Title: galT – Galactose-1-phosphate uridylyltransferase in Escherichia coli [P09148]

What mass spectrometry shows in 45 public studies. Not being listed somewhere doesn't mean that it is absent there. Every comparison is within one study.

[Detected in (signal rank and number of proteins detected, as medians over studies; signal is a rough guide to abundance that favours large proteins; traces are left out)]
- cultured cells (Escherichia coli with Escherichia virus T7) — no. 550 of 2700 (1 study)
- cultured cells (Escherichia coli with Eggerthella lenta) — no. 770 of 1300 (1 study)
- cultured cells — no. 990 of 1900 (39 studies, middle half 700 to 1100)
- biofilm — no. 1200 of 2400 (1 study)
- cultured cells (Escherichia coli with Escherichia phage hildybeyeler) — no. 1400 of 2400 (1 study)

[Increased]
- aerobic vs anaerobic growth, wild type [Escherichia coli K-12 MG1655 cells grown in MOPS glucose minimal medium]: 1.8-fold (n=3)
- reduced CM-AMP1 (sub-lethal) vs untreated [Escherichia coli K-12 cultures]: 1.6-fold (n=5)
- lon E240K suppressor vs rnpA49 parent, both at 40 C [Escherichia coli K-12 MG1655 cultures]: 1.3-fold (n=2)
- 5x rnpA49 amplification vs rnpA49 parent, both at 30 C [Escherichia coli K-12 MG1655 cultures]: 1.4-fold (n=2)
- 5x rnpA49 amplification vs rnpA49 parent, both at 40 C [Escherichia coli K-12 MG1655 cultures]: 1.5-fold (n=2)
- tusA deletion vs wild type [Escherichia coli BW25113 cells grown anaerobically in LB with nitrate]: 1.5-fold (n=3)

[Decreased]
- CP4-57 prophage deletion vs wild type, mid-log in LB [Escherichia coli BW25113 cultures]: 1.5-fold (n=3)
- norvaline added vs no addition, editing-deficient IleRS with clpB deletion [Escherichia coli K-12 cells]: 1.7-fold (n=4)
- norvaline added vs no addition, editing-deficient IleRS [Escherichia coli K-12 cells]: 1.6-fold (n=4)
- 90 min outgrowth vs stationary phase (0 min) [Escherichia coli K-12 cells growing in LB]: 2.8-fold (n=2)
- sdsR deletion vs wild type [Escherichia coli K-12 MG1655 cells grown in Gutnick minimal medium and nitrogen-starved for 24 h]: 1.4-fold (n=3)
- nitroxoline-resistant mutant M10 vs wild type [Escherichia coli ATCC 25922 grown to early stationary phase in Mueller-Hinton broth]: 2.2-fold (n=4)